# Ccdc124 Coiled-coil domain containing 124 in Rattus norvegicus [D3ZUL1]

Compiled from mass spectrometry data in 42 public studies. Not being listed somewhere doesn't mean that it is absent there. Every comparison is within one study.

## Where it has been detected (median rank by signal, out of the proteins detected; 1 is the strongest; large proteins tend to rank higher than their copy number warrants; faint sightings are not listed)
- INS-1 cells; rank 1100 of 5000 (1 study)
- cultured neuronal cells; rank 1300 of 6300 (1 study)
- INS-1E cells; rank 2100 of 10000 (1 study)
- testis; rank 1600 of 5600 (1 study)
- heart primordium; rank 2200 of 7200 (1 study)
- primitive heart tube; rank 2300 of 7100 (1 study)
- oligodendrocyte precursor cells; rank 1700 of 3400 (1 study)
- cardiomyocytes; rank 2100 of 4700 (2 studies, 1600 to 2500)
- cerebellar white matter; rank 2200 of 4900 (1 study)
- skeletal muscle; rank 1900 of 3400 (1 study)
- cerebellum molecular layer; rank 2300 of 5100 (1 study)
- astrocytes; rank 2000 of 3700 (1 study)
- kidney; rank 2900 of 7300 (3 studies, 2500 to 3100)
- lung; rank 3000 of 7600 (2 studies, 2400 to 3600)
- trigeminal ganglion; rank 2400 of 4800 (1 study)
- liver; rank 2500 of 5200 (2 studies, 1100 to 4000)
- heart; rank 2400 of 4500 (6 studies, 950 to 2800)
- frontal cortex; rank 2800 of 5800 (2 studies, 1700 to 3800)
- R28 cells; rank 2400 of 4200 (1 study)
- nucleus accumbens; rank 2900 of 5900 (2 studies, 2700 to 3100)
- neurointermediate lobe of pituitary; rank 3300 of 7400 (2 studies)
- cortical neurons; rank 2800 of 4700 (1 study)
- spinal cord; rank 3300 of 6700 (2 studies, 2600 to 4100)
- hippocampus; rank 3100 of 5600 (5 studies, 2400 to 3400)
- heart left ventricle; rank 2600 of 3900 (1 study)
- kidney tubules; rank 3200 of 5900 (1 study)
- submandibular gland; rank 2900 of 4700 (1 study)
- atrial cardiomyocytes; rank 2900 of 4400 (1 study)
- spermatids; rank 2800 of 4200 (1 study)
- glomerulus; rank 4000 of 6200 (1 study)
- bone marrow mesenchymal stromal cells; rank 4800 of 7300 (1 study)

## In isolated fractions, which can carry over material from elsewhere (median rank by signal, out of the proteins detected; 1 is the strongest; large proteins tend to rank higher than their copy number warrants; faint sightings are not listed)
- INS-1E cells, membranes; rank 1500 of 9300 (1 study)
- INS-1E cells, cytoplasm; rank 1600 of 6800 (1 study)

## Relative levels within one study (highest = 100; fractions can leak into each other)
- fractions of INS-1E cells: membranes 100, cytoplasm 97, whole 67, nucleus 35

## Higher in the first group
- doxorubicin vs saline, in hearts of young Sprague-Dawley rats, males and females pooled: 1.6x (n=6)

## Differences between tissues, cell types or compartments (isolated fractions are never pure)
- defect callus with scaffold vs contralateral bone, diabetic rats, 21 days, in femoral bone tissue of rats: 2.9x higher (n=4)
- nucleus vs total lysate, in Rattus norvegicus INS-1E cells: 2x lower (n=3)
- testis vs kidney, in Rattus norvegicus: 1.9x higher (n=4)